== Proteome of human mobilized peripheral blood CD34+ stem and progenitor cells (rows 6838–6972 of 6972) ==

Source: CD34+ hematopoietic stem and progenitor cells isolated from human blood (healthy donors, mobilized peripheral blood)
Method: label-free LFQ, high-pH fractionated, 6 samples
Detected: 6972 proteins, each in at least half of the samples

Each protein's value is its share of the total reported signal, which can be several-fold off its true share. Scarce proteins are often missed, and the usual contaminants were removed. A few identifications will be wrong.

PCYT1B: 1 ppm, seen in 5 of 6; CCDC82: 1 ppm, seen in 3 of 6; RECK: 1 ppm, seen in 3 of 6; ZNF624: 1 ppm, seen in 3 of 6; FOXP4: 1 ppm, seen in 3 of 6; NXT1: 1 ppm, seen in 4 of 6; ECHDC2: 1 ppm, seen in 4 of 6; R3HDM4: 1 ppm, seen in 4 of 6; ZNF625: 1 ppm, seen in 3 of 6; SLC25A36: 1 ppm, seen in 4 of 6; PRODH: 1 ppm, seen in 5 of 6; HIGD2A: 1 ppm, seen in 3 of 6; KCNN4: 1 ppm, seen in 4 of 6; ADSS1: 0.99 ppm, seen in 5 of 6; CORO2A: 0.99 ppm, seen in 3 of 6.
AP5B1: 0.99 ppm; PITPNM2: 0.99 ppm, seen in 3 of 6; MELTF: 0.99 ppm, seen in 3 of 6; SCAPER: 0.98 ppm, seen in 3 of 6; DAD1: 0.98 ppm, seen in 3 of 6; EOGT: 0.98 ppm, seen in 3 of 6; CALCRL: 0.97 ppm, seen in 3 of 6; HMGXB3: 0.95 ppm, seen in 3 of 6; KLF2: 0.94 ppm, seen in 3 of 6; RHOF: 0.94 ppm, seen in 3 of 6; EEF1AKMT2: 0.93 ppm, seen in 3 of 6; ZBTB38: 0.93 ppm, seen in 3 of 6; IKZF3: 0.93 ppm, seen in 3 of 6; CCNA2: 0.93 ppm, seen in 4 of 6; SPOP: 0.92 ppm, seen in 3 of 6.
TMEM120A: 0.92 ppm, seen in 3 of 6; RNASEH1: 0.92 ppm, seen in 3 of 6; CENPI: 0.92 ppm, seen in 3 of 6; SLX4IP: 0.92 ppm, seen in 4 of 6; AURKAIP1: 0.92 ppm, seen in 3 of 6; PRMT2: 0.91 ppm, seen in 3 of 6; ZSCAN31: 0.91 ppm, seen in 4 of 6; MT-ND1: 0.9 ppm, seen in 4 of 6; TRMT2B: 0.9 ppm, seen in 4 of 6; OXLD1: 0.9 ppm, seen in 4 of 6; ESAM: 0.9 ppm, seen in 4 of 6; RWDD3: 0.9 ppm, seen in 4 of 6; KLHL22: 0.9 ppm, seen in 3 of 6; TMEM102: 0.89 ppm, seen in 5 of 6; BAHD1: 0.89 ppm, seen in 3 of 6.
TRAF3IP1: 0.89 ppm, seen in 4 of 6; MAD2L1BP: 0.89 ppm, seen in 3 of 6; VCF1: 0.87 ppm, seen in 3 of 6; HAGHL: 0.87 ppm, seen in 4 of 6; MYCN: 0.86 ppm, seen in 3 of 6; SUFU: 0.86 ppm, seen in 3 of 6; RAP2A: 0.85 ppm, seen in 3 of 6; BTD: 0.84 ppm, seen in 3 of 6; MAP3K8: 0.84 ppm, seen in 3 of 6; ING2: 0.84 ppm, seen in 3 of 6; CDH2: 0.83 ppm, seen in 4 of 6; C16orf54: 0.83 ppm, seen in 3 of 6; ZNF32: 0.83 ppm, seen in 3 of 6; TRAPPC14: 0.82 ppm, seen in 3 of 6; SLC25A30: 0.81 ppm, seen in 3 of 6.
CINP: 0.8 ppm, seen in 3 of 6; LIPT2: 0.8 ppm, seen in 3 of 6; SMPDL3B: 0.8 ppm, seen in 5 of 6; UNC119: 0.79 ppm, seen in 4 of 6; DIPK1B: 0.79 ppm, seen in 3 of 6; GTDC1: 0.79 ppm, seen in 3 of 6; CKAP2: 0.78 ppm, seen in 3 of 6; ZNF398: 0.77 ppm, seen in 4 of 6; INCENP: 0.77 ppm, seen in 4 of 6; MPND: 0.77 ppm, seen in 3 of 6; SLFN13: 0.76 ppm, seen in 4 of 6; FBXL4: 0.75 ppm, seen in 4 of 6; DPH6: 0.75 ppm, seen in 3 of 6; DNM3: 0.75 ppm, seen in 5 of 6; SLC25A15: 0.74 ppm, seen in 3 of 6.
MYO19: 0.74 ppm, seen in 3 of 6; TMEM14C: 0.74 ppm; SBNO2: 0.74 ppm, seen in 3 of 6; FAM200C: 0.73 ppm, seen in 4 of 6; MAPDA: 0.72 ppm, seen in 3 of 6; HTD2: 0.72 ppm, seen in 4 of 6; RAD51D: 0.72 ppm, seen in 4 of 6; GPR107: 0.71 ppm, seen in 3 of 6; SLC4A1: 0.71 ppm, seen in 3 of 6; FAM168A: 0.71 ppm, seen in 3 of 6; CD177: 0.7 ppm, seen in 4 of 6; EPPK1: 0.7 ppm, seen in 3 of 6; ZBTB4: 0.69 ppm, seen in 4 of 6; TLNRD1: 0.69 ppm, seen in 3 of 6; PRKX: 0.68 ppm, seen in 3 of 6.
CHST11: 0.68 ppm, seen in 3 of 6; GFOD1: 0.67 ppm, seen in 3 of 6; SLC29A3: 0.67 ppm, seen in 3 of 6; CXCL8: 0.66 ppm, seen in 3 of 6; C4BPA: 0.66 ppm, seen in 3 of 6; ANAPC16: 0.66 ppm, seen in 3 of 6; TBC1D7: 0.66 ppm, seen in 4 of 6; GPBP1L1: 0.64 ppm, seen in 3 of 6; ZMAT3: 0.64 ppm, seen in 3 of 6; BIRC5: 0.64 ppm, seen in 3 of 6; THAP1: 0.63 ppm, seen in 3 of 6; LBH: 0.63 ppm, seen in 4 of 6; MND1: 0.61 ppm, seen in 3 of 6; ZNHIT3: 0.61 ppm, seen in 3 of 6; ZNF784: 0.61 ppm, seen in 3 of 6.
MPL: 0.6 ppm, seen in 3 of 6; TMEM115: 0.58 ppm, seen in 3 of 6; CSNK1G2: 0.57 ppm, seen in 3 of 6; NT5M: 0.55 ppm, seen in 3 of 6; N4BP2L2: 0.55 ppm, seen in 3 of 6; GALC: 0.55 ppm, seen in 3 of 6; BATF: 0.55 ppm, seen in 3 of 6; DERL2: 0.54 ppm, seen in 3 of 6; C2CD2L: 0.51 ppm, seen in 3 of 6; STARD5: 0.5 ppm, seen in 4 of 6; MMP8: 0.49 ppm, seen in 4 of 6; RETREG2: 0.48 ppm, seen in 3 of 6; PRR3: 0.47 ppm, seen in 3 of 6; HPGD: 0.47 ppm, seen in 3 of 6; COQ4: 0.46 ppm, seen in 3 of 6.
SLC44A2: 0.46 ppm, seen in 3 of 6; TAB3: 0.42 ppm, seen in 3 of 6; CACNB2: 0.41 ppm, seen in 3 of 6; AURKB: 0.4 ppm, seen in 4 of 6; SLC30A6: 0.37 ppm, seen in 3 of 6; ZCCHC10: 0.35 ppm, seen in 3 of 6; ETFBKMT: 0.35 ppm, seen in 3 of 6; PPP1R14A: 0.32 ppm, seen in 3 of 6; DPEP2: 0.31 ppm, seen in 3 of 6; CETP: 0.3 ppm, seen in 3 of 6; ELK3: 0.3 ppm, seen in 3 of 6; PJA1: 0.26 ppm, seen in 3 of 6; MMP9: 0.26 ppm, seen in 4 of 6; IGKV4-1: 0.24 ppm, seen in 3 of 6; PPM1L: 0.24 ppm, seen in 3 of 6.